Male versus female blood plasma proteins in pink salmon (Oncorhynchus gorbuscha) caught in the Indera River estuary

Adult pink salmon migrating to spawn were caught in the estuary of the Indera River on the White Sea and held briefly in brackish water before blood sampling. Plasma from males was compared with plasma from females by label-free mass spectrometry. In maturing females, estrogen makes the liver secrete yolk precursors (vitellogenins) and egg-envelope precursors (choriogenins or zona pellucida proteins) into the blood.

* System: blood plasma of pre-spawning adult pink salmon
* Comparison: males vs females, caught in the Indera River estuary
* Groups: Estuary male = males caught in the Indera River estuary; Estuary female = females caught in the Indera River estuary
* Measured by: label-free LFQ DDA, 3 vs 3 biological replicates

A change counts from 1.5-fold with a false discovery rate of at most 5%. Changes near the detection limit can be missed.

Of 527 proteins compared, 7 were higher and 17 lower in “Estuary male” than in “Estuary female”.

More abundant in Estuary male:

| Gene or accession | Name | Fold | Same direction in | q |
| --- | --- | --- | --- | --- |
| LOC112220509 | Pentraxin fusion protein-like | 20-fold | 3/3 | 0.02 |
| ptgds | Prostaglandine D synthase | 11-fold | 3/3 | 0.02 |
| LOC109908579 | Biotinidase | 7.2-fold | 3/3 | 0.03 |
| ttr | Transthyretin | 4.4-fold | 3/3 | 0.02 |
| GSONMT00062425001 | Cystatin fetuin-A-type domain-containing protein | 2.9-fold | 3/3 | 0.02 |
| P79825 | Hemopexin | 2.5-fold | 3/3 | 0.02 |
| LOC109880643 | Hemopexin-like | 2.4-fold | 3/3 | 0.03 |

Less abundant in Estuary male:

| Id | Protein name | Fold | Same direction in | q |
| --- | --- | --- | --- | --- |
| A0A2Z5TMS0 | Choriogenin H beta | 1600-fold | 2/2 | 0.005 |
| B0YPD2 | Zona pellucida sperm-binding protein 3 | 150-fold | 2/2 | 0.001 |
| LOC112218644 | Zona pellucida sperm-binding protein 3-like | 92-fold | 3/3 | 0.001 |
| LOC109879517 | Nothepsin | 92-fold | 2/2 | 0.001 |
| A0A8C8LMI8 | Glutathione peroxidase 3 | 24-fold | 3/3 | 0.005 |
| LOC110510190 | Apolipoprotein A-IV | 16-fold | 3/3 | 0.01 |
| GSONMT00079496001 | DUF4430 domain-containing protein | 5.4-fold | 3/3 | 0.02 |
| LOC100135850 | Sex hormone-binding globulin | 3-fold | 3/3 | 0.02 |
| LOC109871899 | Pancreatic alpha-amylase | 2.8-fold | 3/3 | 0.03 |

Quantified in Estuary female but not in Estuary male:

| Id | Protein name | Replicates detected |
| --- | --- | --- |
| A0A8C7PXB3 | Coagulation factor XIII, A1 polypeptide a, tandem duplicate 1 | 3/3 |
| LOC109889424 | Zona pellucida sperm-binding protein 4 | 3/3 |
| B0YPD1 | Choriogenin H beta | 3/3 |
| A0A8C7SU96 | Choriogenin H alpha | 3/3 |
| A0A8C7HJ27 | Zona pellucida sperm-binding protein 4 | 3/3 |
| A0A8C7Q1F5 | Coagulation factor XIII, A1 polypeptide a, tandem duplicate 1 | 3/3 |
| A0A8C8J592 | Zona pellucida sperm-binding protein 4 | 3/3 |
| GSONMT00051847001 | Glutathione peroxidase | 3/3 |

The largest female-biased differences are egg-envelope precursors, above all choriogenin H beta and zona pellucida sperm-binding protein 3. Nothepsin, glutathione peroxidase 3, apolipoprotein A-IV and coagulation factor XIII A are also higher in females. Males show more of a pentraxin fusion protein, prostaglandin D synthase, biotinidase, transthyretin and hemopexin, but these comparisons rest on very few fish per sex.